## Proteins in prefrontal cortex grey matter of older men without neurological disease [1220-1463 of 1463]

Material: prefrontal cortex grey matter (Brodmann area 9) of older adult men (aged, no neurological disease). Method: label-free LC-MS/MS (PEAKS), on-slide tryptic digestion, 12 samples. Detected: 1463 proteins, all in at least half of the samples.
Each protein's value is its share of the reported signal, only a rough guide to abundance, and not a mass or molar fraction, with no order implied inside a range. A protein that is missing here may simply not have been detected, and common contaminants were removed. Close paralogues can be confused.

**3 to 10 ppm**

| Gene | Accession | Description |
| --- | --- | --- |
| ABI1 | Q8IZP0 | Abl interactor 1 |
| ACAD9 | Q9H845 | Complex I assembly factor ACAD9, mitochondrial |
| ACADM | P11310 | Medium-chain specific acyl-CoA dehydrogenase, mitochondrial |
| ACAT2 | Q9BWD1 | Acetyl-CoA acetyltransferase, cytosolic |
| ACO1 | P21399 | Cytoplasmic aconitate hydratase |
| AFG3L2 | Q9Y4W6 | Mitochondrial inner membrane m-AAA protease component AFG3L2 |
| AGAP3 | Q96P47 | Arf-GAP with GTPase, ANK repeat and PH domain-containing protein 3 |
| AGPAT3 | Q9NRZ7 | 1-acyl-sn-glycerol-3-phosphate acyltransferase gamma |
| AGRN | O00468 | Agrin |
| AGT | P01019 | Angiotensinogen |
| AHCYL2 | Q96HN2 | Adenosylhomocysteinase 3 |
| ALCAM | Q13740 | CD166 antigen |
| ANK3 | Q12955 | Ankyrin-3 |
| APEH | P13798 | Acylamino-acid-releasing enzyme |
| ARHGEF2 | Q92974 | Rho guanine nucleotide exchange factor 2 |
| ARL8A | Q96BM9 | ADP-ribosylation factor-like protein 8A |
| ARRB1 | P49407 | Beta-arrestin-1 |
| ATP1B3 | P54709 | Sodium/potassium-transporting ATPase subunit beta-3 |
| C2CD2L | O14523 | Phospholipid transfer protein C2CD2L |
| CALB1 | P05937 | Calbindin |
| CAPN2 | P17655 | Calpain-2 catalytic subunit |
| CCDC6 | Q16204 | Coiled-coil domain-containing protein 6 |
| CMAS | Q8NFW8 | N-acylneuraminate cytidylyltransferase |
| COL1A2 | P08123 | Collagen alpha-2(I) chain |
| COPS3 | Q9UNS2 | COP9 signalosome complex subunit 3 |
| COPS4 | Q9BT78 | COP9 signalosome complex subunit 4 |
| COPS7A | Q9UBW8 | COP9 signalosome complex subunit 7a |
| CRK | P46108 | Adapter molecule crk |
| DDX17 | Q92841 | Probable ATP-dependent RNA helicase DDX17 |
| DHX9 | Q08211 | ATP-dependent RNA helicase A |
| DIRAS1 | O95057 | GTP-binding protein Di-Ras1 |
| DLG1 | Q12959 | Disks large homolog 1 |
| DNAJC11 | Q9NVH1 | DnaJ homolog subfamily C member 11 |
| DNM2 | P50570 | Dynamin-2 |
| DYNC1I2 | Q13409 | Cytoplasmic dynein 1 intermediate chain 2 |
| ECI2 | O75521 | Enoyl-CoA delta isomerase 2 |
| EIF3C | Q99613 | Eukaryotic translation initiation factor 3 subunit C |
| ENPP6 | Q6UWR7 | Glycerophosphocholine cholinephosphodiesterase ENPP6 |
| EPRS1 | P07814 | Bifunctional glutamate/proline--tRNA ligase |
| ERP44 | Q9BS26 | Endoplasmic reticulum resident protein 44 |
| FARP1 | Q9Y4F1 | FERM, ARHGEF and pleckstrin domain-containing protein 1 |
| FBXO44 | Q9H4M3 | F-box only protein 44 |
| FSD1 | Q9BTV5 | Fibronectin type III and SPRY domain-containing protein 1 |
| G6PD | P11413 | Glucose-6-phosphate 1-dehydrogenase |
| GABBR2 | O75899 | Gamma-aminobutyric acid type B receptor subunit 2 |
| GABRA1 | P14867 | Gamma-aminobutyric acid receptor subunit alpha-1 |
| GABRG2 | P18507 | Gamma-aminobutyric acid receptor subunit gamma-2 |
| GCLC | P48506 | Glutamate--cysteine ligase catalytic subunit |
| GNG5 | P63218 | Guanine nucleotide-binding protein G(I)/G(S)/G(O) subunit gamma-5 |
| GPR37L1 | O60883 | G-protein coupled receptor 37-like 1 |
| GPRASP2 | Q96D09 | G-protein coupled receptor-associated sorting protein 2 |
| GPS1 | Q13098 | COP9 signalosome complex subunit 1 |
| GRB2 | P62993 | Growth factor receptor-bound protein 2 |
| GRIPAP1 | Q4V328 | GRIP1-associated protein 1 |
| GRPEL1 | Q9HAV7 | GrpE protein homolog 1, mitochondrial |
| GUCY1B1 | Q02153 | Guanylate cyclase soluble subunit beta-1 |
| HGS | O14964 | Hepatocyte growth factor-regulated tyrosine kinase substrate |
| HIBADH | P31937 | 3-hydroxyisobutyrate dehydrogenase, mitochondrial |
| HPX | P02790 | Hemopexin |
| HSDL1 | Q3SXM5 | Inactive hydroxysteroid dehydrogenase-like protein 1 |
| IGHA2 | P01877 | Immunoglobulin heavy constant alpha 2 |
| IGSF9B | Q9UPX0 | Protein turtle homolog B |
| INPP4A | Q96PE3 | Inositol polyphosphate-4-phosphatase type I A |
| ISCU | Q9H1K1 | Iron-sulfur cluster assembly enzyme ISCU |
| ISOC2 | Q96AB3 | Isochorismatase domain-containing protein 2 |
| ITPKA | P23677 | Inositol-trisphosphate 3-kinase A |
| IVD | P26440 | Isovaleryl-CoA dehydrogenase, mitochondrial |
| LAP3 | P28838 | Cytosol aminopeptidase |
| LLGL1 | Q15334 | Lethal(2) giant larvae protein homolog 1 |
| LTA4H | P09960 | Leukotriene A-4 hydrolase |
| MAT2A | P31153 | S-adenosylmethionine synthase isoform type-2 |
| MBOAT7 | Q96N66 | Membrane-bound acylglycerophosphatidylinositol O-acyltransferase MBOAT7 |
| MPC1 | Q9Y5U8 | Mitochondrial pyruvate carrier 1 |
| MTCL3 | Q5TF21 | Microtubule cross-linking factor 3 |
| MTX1 | Q13505 | Metaxin-1 |
| MXRA7 | P84157 | Matrix-remodeling-associated protein 7 |
| MYO5C | Q9NQX4 | Unconventional myosin-Vc |
| NACA | E9PAV3 | Nascent polypeptide-associated complex subunit alpha, muscle-specific form |
| NAGK | Q9UJ70 | N-acetyl-D-glucosamine kinase |
| NECAB2 | Q7Z6G3 | N-terminal EF-hand calcium-binding protein 2 |
| NPTXR | O95502 | Neuronal pentraxin receptor |
| NRBP1 | Q9UHY1 | Nuclear receptor-binding protein |
| OSBPL1A | Q9BXW6 | Oxysterol-binding protein-related protein 1 |
| PA2G4 | Q9UQ80 | Proliferation-associated protein 2G4 |
| PACS1 | Q6VY07 | Phosphofurin acidic cluster sorting protein 1 |
| PCLO | Q9Y6V0 | Protein piccolo |
| PDK3 | Q15120 | [Pyruvate dehydrogenase (acetyl-transferring)] kinase isozyme 3, mitochondrial |
| PGRMC2 | O15173 | Membrane-associated progesterone receptor component 2 |
| PLXNA4 | Q9HCM2 | Plexin-A4 |
| PPFIA2 | O75334 | Liprin-alpha-2 |
| PREP | P48147 | Prolyl endopeptidase |
| PRKDC | P78527 | DNA-dependent protein kinase catalytic subunit |
| PRMT1 | Q99873 | Protein arginine N-methyltransferase 1 |
| PRUNE2 | Q8WUY3 | Protein prune homolog 2 |
| PSMA5 | P28066 | Proteasome subunit alpha type-5 |
| PSMB5 | P28074 | Proteasome subunit beta type-5 |
| PSMC4 | P43686 | 26S proteasome regulatory subunit 6B |
| PSMD1 | Q99460 | 26S proteasome non-ATPase regulatory subunit 1 |
| PSMD12 | O00232 | 26S proteasome non-ATPase regulatory subunit 12 |
| PSMD7 | P51665 | 26S proteasome non-ATPase regulatory subunit 7 |
| PTRHD1 | Q6GMV3 | Putative peptidyl-tRNA hydrolase PTRHD1 |
| RAB23 | Q9ULC3 | Ras-related protein Rab-23 |
| RAB8B | Q92930 | Ras-related protein Rab-8B |
| RAD23B | P54727 | UV excision repair protein RAD23 homolog B |
| RANBP1 | P43487 | Ran-specific GTPase-activating protein |
| RHOA | P61586 | Transforming protein RhoA |
| RHOG | P84095 | Rho-related GTP-binding protein RhoG |
| RPL18A | Q02543 | Large ribosomal subunit protein eL20 |
| RPS12 | P25398 | Small ribosomal subunit protein eS12 |
| RPS19 | P39019 | Small ribosomal subunit protein eS19 |
| RPS24 | P62847 | Small ribosomal subunit protein eS24 |
| RTRAF | Q9Y224 | RNA transcription, translation and transport factor protein |
| SARS2 | Q9NP81 | Serine--tRNA ligase, mitochondrial |
| SCN2A | Q99250 | Sodium channel protein type 2 subunit alpha |
| SET | Q01105 | Protein SET |
| SLC25A1 | P53007 | Tricarboxylate transport protein, mitochondrial |
| SMAP1 | Q8IYB5 | Stromal membrane-associated protein 1 |
| SRC | P12931 | Proto-oncogene tyrosine-protein kinase Src |
| SRGAP3 | O43295 | SLIT-ROBO Rho GTPase-activating protein 3 |
| STAM | Q92783 | Signal transducing adapter molecule 1 |
| STOM | P27105 | Stomatin |
| STOML2 | Q9UJZ1 | Stomatin-like protein 2, mitochondrial |
| STRAP | Q9Y3F4 | Serine-threonine kinase receptor-associated protein |
| TAGLN2 | P37802 | Transgelin-2 |
| TARS1 | P26639 | Threonine--tRNA ligase 1, cytoplasmic |
| TIPRL | O75663 | TIP41-like protein |
| TLN1 | Q9Y490 | Talin-1 |
| TMEM14C | Q9P0S9 | Transmembrane protein 14C |
| TOMM40 | O96008 | Mitochondrial import receptor subunit TOM40 homolog |
| UBQLN2 | Q9UHD9 | Ubiquilin-2 |
| UPF1 | Q92900 | Regulator of nonsense transcripts 1 |
| USP7 | Q93009 | Ubiquitin carboxyl-terminal hydrolase 7 |
| VBP1 | P61758 | Prefoldin subunit 3 |
| VPS51 | Q9UID3 | Vacuolar protein sorting-associated protein 51 homolog |
| XPO1 | O14980 | Exportin-1 |

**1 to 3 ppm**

| Symbol | Accession | Name |
| --- | --- | --- |
| ACTR10 | Q9NZ32 | Actin-related protein 10 |
| ADGRL1 | O94910 | Adhesion G protein-coupled receptor L1 |
| ALAD | P13716 | Delta-aminolevulinic acid dehydratase |
| AP3M2 | P53677 | AP-3 complex subunit mu-2 |
| ARHGAP44 | Q17R89 | Rho GTPase-activating protein 44 |
| ASS1 | P00966 | Argininosuccinate synthase |
| CAB39L | Q9H9S4 | Calcium-binding protein 39-like |
| CAMKK1 | Q8N5S9 | Calcium/calmodulin-dependent protein kinase kinase 1 |
| CAMKK2 | Q96RR4 | Calcium/calmodulin-dependent protein kinase kinase 2 |
| CAT | P04040 | Catalase |
| CLIP2 | Q9UDT6 | CAP-Gly domain-containing linker protein 2 |
| COASY | Q13057 | Bifunctional coenzyme A synthase |
| CPE | P16870 | Carboxypeptidase E |
| CUL1 | Q13616 | Cullin-1 |
| CUL2 | Q13617 | Cullin-2 |
| CUTA | O60888 | Protein CutA |
| CYFIP1 | Q7L576 | Cytoplasmic FMR1-interacting protein 1 |
| DENR | O43583 | Density-regulated protein |
| DLGAP3 | O95886 | Disks large-associated protein 3 |
| DNAJB4 | Q9UDY4 | DnaJ homolog subfamily B member 4 |
| DUT | P33316 | Deoxyuridine 5'-triphosphate nucleotidohydrolase, mitochondrial |
| EIF4B | P23588 | Eukaryotic translation initiation factor 4B |
| EIF4G2 | P78344 | Eukaryotic translation initiation factor 4 gamma 2 |
| F3 | P13726 | Tissue factor |
| FAM98B | Q52LJ0 | Protein FAM98B |
| GABRB2 | P47870 | Gamma-aminobutyric acid receptor subunit beta-2 |
| GAK | O14976 | Cyclin-G-associated kinase |
| GNA14 | O95837 | Guanine nucleotide-binding protein subunit alpha-14 |
| GNPDA1 | P46926 | Glucosamine-6-phosphate deaminase 1 |
| GRIA1 | P42261 | Glutamate receptor 1 |
| HAPLN4 | Q86UW8 | Hyaluronan and proteoglycan link protein 4 |
| HNRNPUL2 | Q1KMD3 | Heterogeneous nuclear ribonucleoprotein U-like protein 2 |
| IDH1 | O75874 | Isocitrate dehydrogenase [NADP] cytoplasmic |
| INPP1 | P49441 | Inositol polyphosphate 1-phosphatase |
| ISOC1 | Q96CN7 | Isochorismatase domain-containing protein 1 |
| IST1 | P53990 | IST1 homolog |
| KTN1 | Q86UP2 | Kinectin |
| LGI3 | Q8N145 | Leucine-rich repeat LGI family member 3 |
| MARCKSL1 | P49006 | MARCKS-related protein |
| MMAB | Q96EY8 | Corrinoid adenosyltransferase MMAB |
| MPV17 | P39210 | Mitochondrial inner membrane protein Mpv17 |
| MTX2 | O75431 | Metaxin-2 |
| NANS | Q9NR45 | N-acetylneuraminate-9-phosphate synthase |
| NEDD8 | Q15843 | Ubiquitin-like protein NEDD8 |
| PALM2AKAP2 | Q9Y2D5 | PALM2-AKAP2 fusion protein |
| PANK4 | Q9NVE7 | 4'-phosphopantetheine phosphatase |
| PEPD | P12955 | Xaa-Pro dipeptidase |
| PICALM | Q13492 | Phosphatidylinositol-binding clathrin assembly protein |
| PLD3 | Q8IV08 | 5'-3' exonuclease PLD3 |
| PPP1R14A | Q96A00 | Protein phosphatase 1 regulatory subunit 14A |
| PPP2R2A | P63151 | Serine/threonine-protein phosphatase 2A 55 kDa regulatory subunit B alpha isoform |
| PPP2R5E | Q16537 | Serine/threonine-protein phosphatase 2A 56 kDa regulatory subunit epsilon isoform |
| PRKAR1B | P31321 | cAMP-dependent protein kinase type I-beta regulatory subunit |
| PSPC1 | Q8WXF1 | Paraspeckle component 1 |
| PTGR1 | Q14914 | Prostaglandin reductase 1 |
| PTK2B | Q14289 | Protein-tyrosine kinase 2-beta |
| PTMA | P06454 | Prothymosin alpha |
| RAB3GAP2 | Q9H2M9 | Rab3 GTPase-activating protein non-catalytic subunit |
| RABGAP1 | Q9Y3P9 | Rab GTPase-activating protein 1 |
| RARS1 | P54136 | Arginine--tRNA ligase, cytoplasmic |
| RASGRF2 | O14827 | Ras-specific guanine nucleotide-releasing factor 2 |
| RETREG2 | Q8NC44 | Reticulophagy regulator 2 |
| RPL34 | P49207 | Large ribosomal subunit protein eL34 |
| S100A13 | Q99584 | Protein S100-A13 |
| SAR1A | Q9NR31 | Small COPII coat GTPase SAR1A |
| SCAMP1 | O15126 | Secretory carrier-associated membrane protein 1 |
| SHANK3 | Q9BYB0 | SH3 and multiple ankyrin repeat domains protein 3 |
| SHTN1 | A0MZ66 | Shootin-1 |
| SLC12A2 | P55011 | Solute carrier family 12 member 2 |
| SLC25A25 | Q6KCM7 | Mitochondrial adenyl nucleotide antiporter SLC25A25 |
| SLC7A14 | Q8TBB6 | Solute carrier family 7 member 14 |
| SORBS1 | Q9BX66 | Sorbin and SH3 domain-containing protein 1 |
| TBCD | Q9BTW9 | Tubulin-specific chaperone D |
| TMX3 | Q96JJ7 | Protein disulfide-isomerase TMX3 |
| TRIM3 | O75382 | Tripartite motif-containing protein 3 |
| TSC22D2 | O75157 | TSC22 domain family protein 2 |
| TXNRD1 | Q16881 | Thioredoxin reductase 1, cytoplasmic |
| TXNRD2 | Q9NNW7 | Thioredoxin reductase 2, mitochondrial |
| VCL | P18206 | Vinculin |
| VPS18 | Q9P253 | Vacuolar protein sorting-associated protein 18 homolog |
| WDR48 | Q8TAF3 | WD repeat-containing protein 48 |
| WFS1 | O76024 | Wolframin |

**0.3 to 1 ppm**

| Gene | Accession | Name |
| --- | --- | --- |
| ABHD12 | Q8N2K0 | Lysophosphatidylserine lipase ABHD12 |
| ARL15 | Q9NXU5 | ADP-ribosylation factor-like protein 15 |
| CDC42BPB | Q9Y5S2 | Serine/threonine-protein kinase MRCK beta |
| CNKSR2 | Q8WXI2 | Connector enhancer of kinase suppressor of ras 2 |
| COPA | P53621 | Coatomer subunit alpha |
| CRACDL | Q6NV74 | CRACD-like protein |
| CSDE1 | O75534 | Cold shock domain-containing protein E1 |
| DNAJA3 | Q96EY1 | DnaJ homolog subfamily A member 3, mitochondrial |
| EXOC4 | Q96A65 | Exocyst complex component 4 |
| GAD1 | Q99259 | Glutamate decarboxylase 1 |
| ITGAV | P06756 | Integrin alpha-V |
| LNPK | Q9C0E8 | Endoplasmic reticulum junction formation protein lunapark |
| MAP7D1 | Q3KQU3 | MAP7 domain-containing protein 1 |
| NUDT3 | O95989 | Diphosphoinositol polyphosphate phosphohydrolase 1 |
| PSMB1 | P20618 | Proteasome subunit beta type-1 |
| PURB | Q96QR8 | Transcriptional regulator protein Pur-beta |
| RELCH | Q9P260 | RAB11-binding protein RELCH |
| RPN2 | P04844 | Dolichyl-diphosphooligosaccharide--protein glycosyltransferase subunit 2 |
| SH3GLB1 | Q9Y371 | Endophilin-B1 |
| SPTBN4 | Q9H254 | Spectrin beta chain, non-erythrocytic 4 |
| TCP11L1 | Q9NUJ3 | T-complex protein 11-like protein 1 |
| USP9Y | O00507 | Ubiquitin carboxyl-terminal hydrolase 9Y |
| VAC14 | Q08AM6 | Protein VAC14 homolog |
| VPS53 | Q5VIR6 | Vacuolar protein sorting-associated protein 53 homolog |
| WASF3 | Q9UPY6 | Actin-binding protein WASF3 |
| ZC2HC1A | Q96GY0 | Zinc finger C2HC domain-containing protein 1A |

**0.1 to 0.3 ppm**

| Gene name | Accession | Description |
| --- | --- | --- |
| EIF2AK2 | P19525 | Interferon-induced, double-stranded RNA-activated protein kinase |